## CALML4 – Calmodulin-like protein 4, Homo sapiens [Q96GE6]

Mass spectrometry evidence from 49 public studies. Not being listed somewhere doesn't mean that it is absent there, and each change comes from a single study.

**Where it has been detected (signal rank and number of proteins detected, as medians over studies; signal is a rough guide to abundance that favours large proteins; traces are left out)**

- intestinal organoid monolayers (Homo sapiens with microbial community) — no. 800 of 6300 (1 study)
- jejunal enterocytes — no. 860 of 6200 (1 study)
- jejunal mucosa — no. 1300 of 6400 (1 study)
- 3D intestinal model — no. 560 of 1100 (1 study)
- colon goblet cells — no. 1400 of 6800 (1 study)
- 3D intestinal model (Homo sapiens with Entamoeba histolytica) — no. 690 of 1200 (1 study)
- transplanted colon organoids — no. 1600 of 4700 (1 study)
- Caco-2 cells — no. 1500 of 3900 (2 studies)
- colon organoids — no. 2300 of 7500 (1 study)
- kidney tubules — no. 1900 of 5000 (1 study)
- retinal pigment epithelium — no. 2500 of 7100 (1 study)
- ileum — no. 1800 of 3500 (1 study)
- intestine — no. 1500 of 2200 (1 study)
- LS1034 cells — no. 2800 of 7900 (1 study)
- colorectal cancer organoids — no. 2600 of 6200 (1 study)
- colorectal tumor — no. 3000 of 8000 (2 studies, 2600 to 3400)
- HT-29 cells — no. 3300 of 9100 (3 studies, 2400 to 4200)
- Caco-2 cells (Homo sapiens with Severe acute respiratory syndrome coronavirus 2) — no. 2500 of 5200 (1 study)
- colon mucosa — no. 2300 of 4200 (1 study)
- colon — no. 2500 of 4400 (5 studies, 2100 to 4500)
- colorectal adenoma — no. 3100 of 6300 (2 studies, 2700 to 3500)
- iPSC-derived retinal pigment epithelium — no. 3400 of 7600 (1 study)
- kidney tubulointerstitium — no. 3200 of 6800 (1 study)
- jejunal enteroids — no. 3300 of 6700 (1 study)
- pancreas — no. 3400 of 6200 (1 study)
- liver spheroids — no. 3400 of 5900 (1 study)
- kidney cortex — no. 3700 of 6200 (1 study)
- AsPC-1 cells — no. 3900 of 6700 (1 study)
- pancreatic stroma — no. 3500 of 5300 (1 study)
- NCI-H929 cells — no. 4600 of 8500 (1 study)
- A-498 cells — no. 4400 of 7400 (1 study)
- choroid plexus organoids — no. 4200 of 6300 (1 study)
- kidney — no. 4300 of 6400 (1 study)
- SK-MEL-28 cells — no. 6800 of 11000 (1 study)
- prostate cancer cells — no. 6500 of 9600 (1 study)
- LS180 cells — no. 7000 of 11000 (1 study)

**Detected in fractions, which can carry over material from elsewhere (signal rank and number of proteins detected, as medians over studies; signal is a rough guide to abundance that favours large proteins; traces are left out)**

- amniotic fluid, extracellular vesicles — no. 630 of 4100 (2 studies, 420 to 840)
- LS1034 cells, culture medium — no. 1400 of 5700 (1 study)

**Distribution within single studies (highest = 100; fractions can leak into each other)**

- large intestine cancer cell lines 100, stomach cancer cell lines 70, autonomic ganglia cancer cell lines 13, central nervous system cancer cell lines 10, down to thyroid cancer cells 1
- HCC1569 cells 100, BT-549 cells 11, HCC1937 cells 9, HCC70 cells 7, down to LCC2 cells 5
- HT-29 cells 100, RKO cells 2, induced pluripotent stem cells 1
- REH cells 100, COG-LL-355h cells 71, NALL-1 cells 60, NALM-16 cells 56, down to KOPN-8 cells 4

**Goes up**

- differentiated epithelial cells of human colon organoids grown in vitro vs stem cells of human colon organoids grown in vitro | differentiated cells vs stem cells | 2.2× (n=3)
- microdissected parenchymal regions of pancreas from pancreatic ductal adenocarcinoma patients | neoplastic parenchyma vs histologically healthy acinar parenchyma | 2.7× (n=9)
- human jejunal enteroids derived from adult stem cells | basal-out suspension culture vs Matrigel culture, both in differentiation medium for 6 days | 8.3× (n=4)
- human jejunal enteroids derived from adult stem cells | apical-out suspension culture vs Matrigel culture, both in differentiation medium for 6 days | 10× (n=4)
- pancreatic cells differentiated in vitro from human embryonic stem cell line HUES8 | day 59 duct-like organoids vs day 13 pancreatic progenitors | 5× (n=3)
- laser-microdissected cells from formalin-fixed prostate tissue of a patient with signet ring cell carcinoma | signet ring carcinoma cells vs non-cancerous epithelial cells | quantified only in signet ring cells (n=3)

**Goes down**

- human Calu-3 lung adenocarcinoma cells | ancestral SARS-CoV-2 (7 days) vs UV-inactivated ancestral virus | 1.6× (n=3)
- human Calu-3 lung adenocarcinoma cells | ancestral SARS-CoV-2 (7 days) vs not infected | 1.6× (n=3)
- human Calu-3 lung adenocarcinoma cells | alpha variant SARS-CoV-2 (7 days) vs not infected | 2.1× (n=3)
- hepatic progenitor cells (day 9 of differentiation) derived from human embryonic stem cells | HNF4A DNA-binding domain deletion vs wild type, at day 9 | quantified only in Day 9 WT (n=4)
- hepatic progenitor cells (day 9 of differentiation) derived from human embryonic stem cells | HNF4A SUMO consensus motif mutant (K365R, D367A) vs wild type, at day 9 | quantified only in Day 9 WT (n=4)
- primary human hepatocytes in culture | diclofenac (6 h) vs untreated | quantified only in untreated (n=3)
- human induced pluripotent stem cell-derived retinal pigment epithelium monolayers | 48 h after enzymatic dissociation vs undissociated monolayer | 1.9× (n=3)
- human VL-17A cells (HepG2 derivative overexpressing alcohol dehydrogenase and CYP2E1) | 100 mM ethanol for 48 h vs untreated | 1.6× (n=5)

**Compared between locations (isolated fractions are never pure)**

- Homo sapiens | HT-29 cells vs iPSCs | 57× higher (n=3)